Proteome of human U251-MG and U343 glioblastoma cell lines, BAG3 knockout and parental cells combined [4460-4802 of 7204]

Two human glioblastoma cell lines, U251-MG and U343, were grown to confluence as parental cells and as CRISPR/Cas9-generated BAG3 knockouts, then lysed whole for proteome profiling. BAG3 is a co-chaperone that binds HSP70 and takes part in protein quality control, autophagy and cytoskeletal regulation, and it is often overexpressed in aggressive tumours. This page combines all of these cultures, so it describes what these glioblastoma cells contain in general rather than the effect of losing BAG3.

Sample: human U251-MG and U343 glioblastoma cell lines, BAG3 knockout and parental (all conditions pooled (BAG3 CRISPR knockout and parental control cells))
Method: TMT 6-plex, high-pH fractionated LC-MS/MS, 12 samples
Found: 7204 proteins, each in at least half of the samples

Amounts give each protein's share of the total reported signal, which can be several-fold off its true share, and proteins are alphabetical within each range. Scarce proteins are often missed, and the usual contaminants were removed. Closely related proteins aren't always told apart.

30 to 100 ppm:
ACAD8 (Isobutyryl-CoA dehydrogenase, mitochondrial) [Q9UKU7]; ADO (2-aminoethanethiol dioxygenase) [Q96SZ5]; AGO1/AGO4 (Protein argonaute-1) [Q9UL18]; AIDA (Axin interactor, dorsalization-associated protein) [Q96BJ3]; AIFM2 (Ferroptosis suppressor protein 1) [Q9BRQ8]; ALG9 (Alpha-1,2-mannosyltransferase ALG9) [Q9H6U8]; AMOTL2 (Angiomotin-like protein 2) [Q9Y2J4]; ANKS1A (Ankyrin repeat and SAM domain-containing protein 1A) [Q92625]; AP3M2 (AP-3 complex subunit mu-2) [P53677]; ARAF (Serine/threonine-protein kinase A-Raf) [P10398]; ARIH2 (E3 ubiquitin-protein ligase ARIH2) [O95376]; ARL8A (ADP-ribosylation factor-like protein 8A) [Q96BM9]; ATP7A (Copper-transporting ATPase 1) [Q04656]; ATP9B (Probable phospholipid-transporting ATPase IIB) [O43861]; BCKDK (Branched-chain alpha-ketoacid dehydrogenase kinase) [O14874]; BCL9L (B-cell CLL/lymphoma 9-like protein) [Q86UU0]; BIRC5 (Baculoviral IAP repeat-containing protein 5) [O15392]; BNIP1 (Vesicle transport protein SEC20) [Q12981]; BSDC1 (BSD domain-containing protein 1) [Q9NW68]; C2orf49 (Ashwin) [Q9BVC5]; CBX8 (Chromobox protein homolog 8) [Q9HC52]; CCDC90B (Coiled-coil domain-containing protein 90B, mitochondrial) [Q9GZT6]; CCNL1 (Cyclin-L1) [Q9UK58]; CDC26 (Anaphase-promoting complex subunit CDC26) [Q8NHZ8]; CDC45 (Cell division control protein 45 homolog) [O75419]; CDCA8 (Borealin) [Q53HL2]; CDK11B (Cyclin-dependent kinase 11B) [P21127]; CEBPB (CCAAT/enhancer-binding protein beta) [P17676]; CERS5 (Ceramide synthase 5) [Q8N5B7]; CHST14 (Carbohydrate sulfotransferase 14) [Q8NCH0].
CIR1 (Corepressor interacting with RBPJ 1) [Q86X95]; CMTM6 (CKLF-like MARVEL transmembrane domain-containing protein 6) [Q9NX76]; COL5A2 (Collagen alpha-2(V) chain) [P05997]; COLGALT2 (Procollagen galactosyltransferase 2) [Q8IYK4]; COX20 (Cytochrome c oxidase assembly protein COX20, mitochondrial) [Q5RI15]; COX7A2 (Cytochrome c oxidase subunit 7A2, mitochondrial) [P14406]; CRYL1 (Lambda-crystallin homolog) [Q9Y2S2]; CTDP1 (RNA polymerase II subunit A C-terminal domain phosphatase) [Q9Y5B0]; CTU2 (Cytoplasmic tRNA 2-thiolation protein 2) [Q2VPK5]; CYLD (Ubiquitin carboxyl-terminal hydrolase CYLD) [Q9NQC7]; DGUOK (Deoxyguanosine kinase, mitochondrial) [Q16854]; DHRSX (Polyprenol dehydrogenase) [Q8N5I4]; DOLPP1 (Dolichyldiphosphatase 1) [Q86YN1]; DOP1B (Protein DOP1B) [Q9Y3R5]; DPH2 (2-(3-amino-3-carboxypropyl)histidine synthase subunit 2) [Q9BQC3]; DTNA (Dystrobrevin alpha) [Q9Y4J8]; DTNBP1 (Dysbindin) [Q96EV8]; DTX2 (Probable E3 ubiquitin-protein ligase DTX2) [Q86UW9]; EI24 (Etoposide-induced protein 2.4 homolog) [O14681]; EPB41L5 (Band 4.1-like protein 5) [Q9HCM4]; EVI5L (EVI5-like protein) [Q96CN4]; EXOG (Nuclease EXOG, mitochondrial) [Q9Y2C4]; FADS1 (Acyl-CoA (8-3)-desaturase) [O60427]; FADS3 (Fatty acid desaturase 3) [Q9Y5Q0]; FAM83D (Protein FAM83D) [Q9H4H8]; FBXO38 (F-box only protein 38) [Q6PIJ6]; FGF2 (Fibroblast growth factor 2) [P09038]; FHIP2A (FHF complex subunit HOOK interacting protein 2A) [Q5W0V3]; FMO1 (Flavin-containing monooxygenase 1) [Q01740]; FZD6 (Frizzled-6) [O60353].
GGA3 (ADP-ribosylation factor-binding protein GGA3) [Q9NZ52]; GLRX (Glutaredoxin-1) [P35754]; GNAI1 (Guanine nucleotide-binding protein G(i) subunit alpha-1) [P63096]; GPR108 (Protein GPR108) [Q9NPR9]; GUF1 (Translation factor GUF1, mitochondrial) [Q8N442]; HAUS1 (HAUS augmin-like complex subunit 1) [Q96CS2]; HAUS5 (HAUS augmin-like complex subunit 5) [O94927]; HAX1 (HCLS1-associated protein X-1) [O00165]; HRAS (GTPase HRas) [P01112]; ING1 (Inhibitor of growth protein 1) [Q9UK53]; INPP5B (Type II inositol 1,4,5-trisphosphate 5-phosphatase) [P32019]; INPP5K (Inositol polyphosphate 5-phosphatase K) [Q9BT40]; INTS14 (Integrator complex subunit 14) [Q96SY0]; INTS9 (Integrator complex subunit 9) [Q9NV88]; ISCA1 (Iron-sulfur cluster assembly 1 homolog, mitochondrial) [Q9BUE6]; ITGB1BP1 (Integrin beta-1-binding protein 1) [O14713]; ITGB8 (Integrin beta-8) [P26012]; ITIH5 (Inter-alpha-trypsin inhibitor heavy chain H5) [Q86UX2]; JMJD6 (Bifunctional arginine demethylase and lysyl-hydroxylase JMJD6) [Q6NYC1]; JUP (Junction plakoglobin) [P14923]; KIF18B (Kinesin-like protein KIF18B) [Q86Y91]; KIF5C (Kinesin heavy chain isoform 5C) [O60282]; KLHL26 (Kelch-like protein 26) [Q53HC5]; KNL1 (Outer kinetochore KNL1 complex subunit KNL1) [Q8NG31]; LDLR (Low-density lipoprotein receptor) [P01130]; LRRC8E (Volume-regulated anion channel subunit LRRC8E) [Q6NSJ5]; LSM3 (U6 snRNA-associated Sm-like protein LSm3) [P62310]; LYSMD2 (LysM and putative peptidoglycan-binding domain-containing protein 2) [Q8IV50]; MADD (MAP kinase-activating death domain protein) [Q8WXG6]; MB21D2 (Nucleotidyltransferase MB21D2) [Q8IYB1].
MBNL2 (Muscleblind-like protein 2) [Q5VZF2]; MED8 (Mediator of RNA polymerase II transcription subunit 8) [Q96G25]; MEST (Mesoderm-specific transcript homolog protein) [Q5EB52]; METTL14 (N(6)-adenosine-methyltransferase non-catalytic subunit METTL14) [Q9HCE5]; MINDY1 (Ubiquitin carboxyl-terminal hydrolase MINDY-1) [Q8N5J2]; MPG (DNA-3-methyladenine glycosylase) [P29372]; MPHOSPH6 (M-phase phosphoprotein 6) [Q99547]; MRPL32 (Large ribosomal subunit protein bL32m) [Q9BYC8]; MRPL52 (Large ribosomal subunit protein mL52) [Q86TS9]; MRPS21 (Small ribosomal subunit protein bS21m) [P82921]; MTG2 (Mitochondrial ribosome-associated GTPase 2) [Q9H4K7]; MTMR9 (Myotubularin-related protein 9) [Q96QG7]; MYO10 (Unconventional myosin-X) [Q9HD67]; NAT1 (Arylamine N-acetyltransferase 1) [P18440]; NCOA2 (Nuclear receptor coactivator 2) [Q15596]; NCOA6 (Nuclear receptor coactivator 6) [Q14686]; NDE1 (Nuclear distribution protein nudE homolog 1) [Q9NXR1]; NFRKB (Nuclear factor related to kappa-B-binding protein) [Q6P4R8]; NGLY1 (Peptide-N(4)-(N-acetyl-beta-glucosaminyl)asparagine amidase) [Q96IV0]; NRM (Nurim) [Q8IXM6]; NUDT19 (Acyl-coenzyme A diphosphatase NUDT19) [A8MXV4]; OXR1 (Oxidation resistance protein 1) [Q8N573]; PARD3 (Partitioning defective 3 homolog) [Q8TEW0]; PARL (Presenilin-associated rhomboid-like protein, mitochondrial) [Q9H300]; PARP10 (Protein mono-ADP-ribosyltransferase PARP10) [Q53GL7]; PDZD11 (PDZ domain-containing protein 11) [Q5EBL8]; PEX5 (Peroxisomal targeting signal 1 receptor) [P50542]; PIP4K2B (Phosphatidylinositol 5-phosphate 4-kinase type-2 beta) [P78356]; PLA2G15 (Lysosomal phospholipase A and acyltransferase) [Q8NCC3]; PMF1 (Polyamine-modulated factor 1) [Q6P1K2].
POLR2K (DNA-directed RNA polymerases I, II, and III subunit RPABC4) [P53803]; POLR3D (DNA-directed RNA polymerase III subunit RPC4) [P05423]; PPP1R14B (Protein phosphatase 1 regulatory subunit 14B) [Q96C90]; PPP3CB (Serine/threonine-protein phosphatase 2B catalytic subunit beta isoform) [P16298]; PRKACB (cAMP-dependent protein kinase catalytic subunit beta) [P22694]; PRR36 (Proline-rich protein 36) [Q9H6K5]; PSMB10 (Proteasome subunit beta type-10) [P40306]; RAD51C (DNA repair protein RAD51 homolog 3) [O43502]; RAVER2 (Ribonucleoprotein PTB-binding 2) [Q9HCJ3]; RBIS (Ribosomal biogenesis factor) [Q8N0T1]; RBM7 (RNA-binding protein 7) [Q9Y580]; RFT1 (Man(5)GlcNAc(2)-PP-dolichol translocation protein RFT1) [Q96AA3]; RHOJ (Rho-related GTP-binding protein RhoJ) [Q9H4E5]; RIOK2 (Serine/threonine-protein kinase RIO2) [Q9BVS4]; RLF (Zinc finger protein Rlf) [Q13129]; RNASET2 (Ribonuclease T2) [O00584]; RNF169 (E3 ubiquitin-protein ligase RNF169) [Q8NCN4]; RNF2 (E3 ubiquitin-protein ligase RING2) [Q99496]; RRAS (Ras-related protein R-Ras) [P10301]; SEPTIN3 (Neuronal-specific septin-3) [Q9UH03]; SERGEF (Secretion-regulating guanine nucleotide exchange factor) [Q9UGK8]; SESN3 (Sestrin-3) [P58005]; SFXN5 (Sideroflexin-5) [Q8TD22]; SLAIN1 (SLAIN motif-containing protein 1) [Q8ND83]; SLC25A19 (Mitochondrial thiamine pyrophosphate carrier) [Q9HC21]; SLC25A29 (Mitochondrial basic amino acids transporter) [Q8N8R3]; SLC43A3 (Equilibrative nucleobase transporter 1) [Q8NBI5]; SLC5A3 (Sodium/myo-inositol cotransporter) [P53794]; SNCAIP (Synphilin-1) [Q9Y6H5]; SNIP1 (Smad nuclear-interacting protein 1) [Q8TAD8].
SORL1 (Sortilin-related receptor) [Q92673]; SPAG1 (Sperm-associated antigen 1) [Q07617]; SPDL1 (Protein Spindly) [Q96EA4]; SSNA1 (Microtubule nucleation factor SSNA1) [O43805]; SSU72 (RNA polymerase II subunit A C-terminal domain phosphatase SSU72) [Q9NP77]; STEAP3 (Metalloreductase STEAP3) [Q658P3]; STK38 (Serine/threonine-protein kinase 38) [Q15208]; STX6 (Syntaxin-6) [O43752]; SUMO3 (Small ubiquitin-related modifier 3) [P55854]; TANK (TRAF family member-associated NF-kappa-B activator) [Q92844]; TBC1D10B (TBC1 domain family member 10B) [Q4KMP7]; TBCEL (Tubulin-specific chaperone cofactor E-like protein) [Q5QJ74]; TCIRG1 (V-type proton ATPase 116 kDa subunit a 3) [Q13488]; TCP11L1 (T-complex protein 11-like protein 1) [Q9NUJ3]; TFCP2 (Alpha-globin transcription factor CP2) [Q12800]; THG1L (Probable tRNA(His) guanylyltransferase) [Q9NWX6]; TM9SF1 (Transmembrane 9 superfamily member 1) [O15321]; TMEM11 (Transmembrane protein 11, mitochondrial) [P17152]; TMLHE (Trimethyllysine dioxygenase, mitochondrial) [Q9NVH6]; TOMM22 (Mitochondrial import receptor subunit TOM22 homolog) [Q9NS69]; TONSL (Tonsoku-like protein) [Q96HA7]; TOX4 (TOX high mobility group box family member 4) [O94842]; TRABD (TraB domain-containing protein) [Q9H4I3]; TSEN2 (tRNA-splicing endonuclease subunit Sen2) [Q8NCE0]; TTC27 (Tetratricopeptide repeat protein 27) [Q6P3X3]; TUFT1 (Tuftelin) [Q9NNX1]; VPS35L (VPS35 endosomal protein-sorting factor-like) [Q7Z3J2]; VPS39 (Vam6/Vps39-like protein) [Q96JC1]; VPS41 (Vacuolar protein sorting-associated protein 41 homolog) [P49754]; WASHC3 (WASH complex subunit 3) [Q9Y3C0].
WDR48 (WD repeat-containing protein 48) [Q8TAF3]; WDR54 (WD repeat-containing protein 54) [Q9H977]; WDR74 (WD repeat-containing protein 74) [Q6RFH5]; WRAP53 (Telomerase Cajal body protein 1) [Q9BUR4]; ZBTB20 (Zinc finger and BTB domain-containing protein 20) [Q9HC78]; ZNF316 (Zinc finger protein 316) [A6NFI3]; ZNF330 (Zinc finger protein 330) [Q9Y3S2]; ZNF592 (Zinc finger protein 592) [Q92610]; ZNF593 (Zinc finger protein 593) [O00488]; ZNF668 (Zinc finger protein 668) [Q96K58]; ZNF740 (Zinc finger protein 740) [Q8NDX6].

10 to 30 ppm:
ABCB8 (Mitochondrial potassium channel ATP-binding subunit) [Q9NUT2]; ABCD1 (ATP-binding cassette sub-family D member 1) [P33897]; ADAT1 (tRNA-specific adenosine deaminase 1) [Q9BUB4]; ADD3 (Gamma-adducin) [Q9UEY8]; ADISSP (Adipose-secreted signaling protein) [Q9GZN8]; AGFG2 (Arf-GAP domain and FG repeat-containing protein 2) [O95081]; AGGF1 (Angiogenic factor with G patch and FHA domains 1) [Q8N302]; AGPAT1 (1-acyl-sn-glycerol-3-phosphate acyltransferase alpha) [Q99943]; AKT3 (RAC-gamma serine/threonine-protein kinase) [Q9Y243]; APC (Adenomatous polyposis coli protein) [P25054]; ARRB2 (Beta-arrestin-2) [P32121]; ATAD5 (ATPase family AAA domain-containing protein 5) [Q96QE3]; ATG4B (Cysteine protease ATG4B) [Q9Y4P1]; BECN1 (Beclin-1) [Q14457]; BUB1 (Mitotic checkpoint serine/threonine-protein kinase BUB1) [O43683]; C1orf122 (Uncharacterized protein C1orf122) [Q6ZSJ8]; CADM4 (Cell adhesion molecule 4) [Q8NFZ8]; CANT1 (Soluble calcium-activated nucleotidase 1) [Q8WVQ1]; CCNT1 (Cyclin-T1) [O60563]; CDAN1 (Codanin-1) [Q8IWY9]; CDCA5 (Sororin) [Q96FF9]; CDH11 (Cadherin-11) [P55287]; CES1 (Liver carboxylesterase 1) [P23141]; CHML (Rab proteins geranylgeranyltransferase component A 2) [P26374]; CLCN7 (H(+)/Cl(-) exchange transporter 7) [P51798].
CLN5 (Bis(monoacylglycero)phosphate synthase CLN5) [O75503]; COL12A1 (Collagen alpha-1(XII) chain) [Q99715]; COX15 (Heme A synthase COX15) [Q7KZN9]; COX6A1 (Cytochrome c oxidase subunit 6A1, mitochondrial) [P12074]; DDA1 (DET1- and DDB1-associated protein 1) [Q9BW61]; DDR2 (Discoidin domain-containing receptor 2) [Q16832]; DEGS1 (Sphingolipid delta(4)-desaturase DES1) [O15121]; DENND10/DENND10P1 (DENN domain-containing protein 10) [Q8TCE6]; DERL1 (Derlin-1) [Q9BUN8]; DPP7 (Dipeptidyl peptidase 2) [Q9UHL4]; EIF1AD (Probable RNA-binding protein EIF1AD) [Q8N9N8]; ELL (RNA polymerase II elongation factor ELL) [P55199]; ELOVL5 (Very long chain fatty acid elongase 5) [Q9NYP7]; ENTPD5 (Nucleoside diphosphate phosphatase ENTPD5) [O75356]; FAM168A (Protein FAM168A) [Q92567]; FBXL6 (F-box/LRR-repeat protein 6) [Q8N531]; FHIP1A (FHF complex subunit HOOK-interacting protein 1A) [Q05DH4]; FSD1 (Fibronectin type III and SPRY domain-containing protein 1) [Q9BTV5]; GFER (FAD-linked sulfhydryl oxidase ALR) [P55789]; GLE1 (mRNA export factor GLE1) [Q53GS7]; GPAT4 (Glycerol-3-phosphate acyltransferase 4) [Q86UL3]; GPM6A (Neuronal membrane glycoprotein M6-a) [P51674]; GPN1 (GPN-loop GTPase 1) [Q9HCN4]; GRAMD4 (GRAM domain-containing protein 4) [Q6IC98]; GSTM2 (Glutathione S-transferase Mu 2) [P28161].
GTSE1 (G2 and S phase-expressed protein 1) [Q9NYZ3]; HAUS7 (HAUS augmin-like complex subunit 7) [Q99871]; HELZ2 (3'-5' exoribonuclease HELZ2) [Q9BYK8]; HPS6 (BLOC-2 complex member HPS6) [Q86YV9]; HSPB8 (Heat shock protein beta-8) [Q9UJY1]; IBA57 (Iron-sulfur cluster assembly factor IBA57, mitochondrial) [Q5T440]; ICE1 (Little elongation complex subunit 1) [Q9Y2F5]; IDUA (Alpha-L-iduronidase) [P35475]; IFT122 (Intraflagellar transport protein 122 homolog) [Q9HBG6]; ING4 (Inhibitor of growth protein 4) [Q9UNL4]; INTS12 (Integrator complex subunit 12) [Q96CB8]; IPO13 (Importin-13) [O94829]; ITM2B (Integral membrane protein 2B) [Q9Y287]; KANK2 (KN motif and ankyrin repeat domain-containing protein 2) [Q63ZY3]; KCNAB2 (Voltage-gated potassium channel subunit beta-2) [Q13303]; KCTD1 (BTB/POZ domain-containing protein KCTD1) [Q719H9]; KIAA0319L (Dyslexia-associated protein KIAA0319-like protein) [Q8IZA0]; LGALSL (Galectin-related protein) [Q3ZCW2]; LRP8 (Low-density lipoprotein receptor-related protein 8) [Q14114]; LYRM4 (LYR motif-containing protein 4) [Q9HD34]; LYRM7 (Complex III assembly factor LYRM7) [Q5U5X0]; MAMDC2 (MAM domain-containing protein 2) [Q7Z304]; MAML2 (Mastermind-like protein 2) [Q8IZL2]; MAU2 (MAU2 chromatid cohesion factor homolog) [Q9Y6X3]; MBD2 (Methyl-CpG-binding domain protein 2) [Q9UBB5].
MBD4 (Methyl-CpG-binding domain protein 4) [O95243]; MET (Hepatocyte growth factor receptor) [P08581]; MFSD10 (Major facilitator superfamily domain-containing protein 10) [Q14728]; MLYCD (Malonyl-CoA decarboxylase, mitochondrial) [O95822]; MRPL18 (Large ribosomal subunit protein uL18m) [Q9H0U6]; MTFR1L (Mitochondrial fission regulator 1-like) [Q9H019]; MTG1 (Mitochondrial ribosome-associated GTPase 1) [Q9BT17]; MYORG (Myogenesis-regulating glycosidase) [Q6NSJ0]; NAA20 (N-alpha-acetyltransferase 20) [P61599]; NEDD9 (Enhancer of filamentation 1) [Q14511]; NKTR (NK-tumor recognition protein) [P30414]; NOPCHAP1 (NOP protein chaperone 1) [Q8N5I9]; NPM3 (Nucleoplasmin-3) [O75607]; NRBF2 (Nuclear receptor-binding factor 2) [Q96F24]; NT5C3B (7-methylguanosine phosphate-specific 5'-nucleotidase) [Q969T7]; OSBPL10 (Oxysterol-binding protein-related protein 10) [Q9BXB5]; PALD1 (Paladin) [Q9ULE6]; PAX6 (Paired box protein Pax-6) [P26367]; PEX6 (Peroxisomal ATPase PEX6) [Q13608]; PHF14 (PHD finger protein 14) [O94880]; POLR2I (DNA-directed RNA polymerase II subunit RPB9) [P36954]; PRKAB1 (5'-AMP-activated protein kinase subunit beta-1) [Q9Y478]; PRKCE (Protein kinase C epsilon type) [Q02156]; PRKD2 (Serine/threonine-protein kinase D2) [Q9BZL6]; PTBP3 (Polypyrimidine tract-binding protein 3) [O95758].
QSOX2 (Sulfhydryl oxidase 2) [Q6ZRP7]; RAB28 (Ras-related protein Rab-28) [P51157]; RAD1 (Cell cycle checkpoint protein RAD1) [O60671]; RAI1 (Retinoic acid-induced protein 1) [Q7Z5J4]; RBCK1 (RanBP-type and C3HC4-type zinc finger-containing protein 1) [Q9BYM8]; RBMS1 (RNA-binding motif, single-stranded-interacting protein 1) [P29558]; RBPJ (Recombining binding protein suppressor of hairless) [Q06330]; RBPMS/RBPMS2 (RNA-binding protein with multiple splicing) [Q93062]; RCC1L (RCC1-like G exchanging factor-like protein) [Q96I51]; RELCH (RAB11-binding protein RELCH) [Q9P260]; RIDA (2-iminobutanoate/2-iminopropanoate deaminase) [P52758]; RLIG1 (RNA ligase 1) [Q8N999]; RMC1 (Regulator of MON1-CCZ1 complex) [Q96DM3]; RMND1 (Required for meiotic nuclear division protein 1 homolog) [Q9NWS8]; RPL37 (Large ribosomal subunit protein eL37) [P61927]; RPS4Y1 (Small ribosomal subunit protein eS4, Y isoform 1) [P22090]; RPS6KA1 (Ribosomal protein S6 kinase alpha-1) [Q15418]; RSPRY1 (RING finger and SPRY domain-containing protein 1) [Q96DX4]; SCFD2 (Sec1 family domain-containing protein 2) [Q8WU76]; SDHC (Succinate dehydrogenase cytochrome b560 subunit, mitochondrial) [Q99643]; SH3RF1 (E3 ubiquitin-protein ligase SH3RF1) [Q7Z6J0]; SLC25A32 (Solute carrier family 25 member 32) [Q9H2D1]; SLC2A12 (Solute carrier family 2, facilitated glucose transporter member 12) [Q8TD20]; SLC33A1 (Acetyl-coenzyme A transporter 1) [O00400]; SLC35E1 (Solute carrier family 35 member E1) [Q96K37].
SLC38A2 (Sodium-coupled neutral amino acid symporter 2) [Q96QD8]; SMARCD1 (SWI/SNF-related matrix-associated actin-dependent regulator of chromatin subfamily D member 1) [Q96GM5]; SOWAHC (Ankyrin repeat domain-containing protein SOWAHC) [Q53LP3]; SRR (Serine racemase) [Q9GZT4]; STBD1 (Starch-binding domain-containing protein 1) [O95210]; TENT4B (Terminal nucleotidyltransferase 4B) [Q8NDF8]; TIMM9 (Mitochondrial import inner membrane translocase subunit Tim9) [Q9Y5J7]; TRADD (Tumor necrosis factor receptor type 1-associated DEATH domain protein) [Q15628]; TRAF5 (TNF receptor-associated factor 5) [O00463]; TRAF7 (E3 ubiquitin-protein ligase TRAF7) [Q6Q0C0]; TRMT112 (Multifunctional methyltransferase subunit TRM112-like protein) [Q9UI30]; TSC22D1 (TSC22 domain family protein 1) [Q15714]; TTC13 (Tetratricopeptide repeat protein 13) [Q8NBP0]; TVP23B/TVP23C (Golgi apparatus membrane protein TVP23 homolog B) [Q9NYZ1]; TXNL4A (Thioredoxin-like protein 4A) [P83876]; TXNL4B (Thioredoxin-like protein 4B) [Q9NX01]; UBXN2B (UBX domain-containing protein 2B) [Q14CS0]; VCAN (Versican core protein) [P13611]; WASHC2A (WASH complex subunit 2A) [Q641Q2]; WNK3 (Serine/threonine-protein kinase WNK3) [Q9BYP7]; ZBTB11 (Zinc finger and BTB domain-containing protein 11) [O95625]; ZCCHC9 (Zinc finger CCHC domain-containing protein 9) [Q8N567]; ZCRB1 (Zinc finger CCHC-type and RNA-binding motif-containing protein 1) [Q8TBF4]; ZDBF2 (DBF4-type zinc finger-containing protein 2) [Q9HCK1]; ZNF143 (Zinc finger protein 143) [P52747].
ZNF281 (Zinc finger protein 281) [Q9Y2X9]; ZNF618 (Zinc finger protein 618) [Q5T7W0].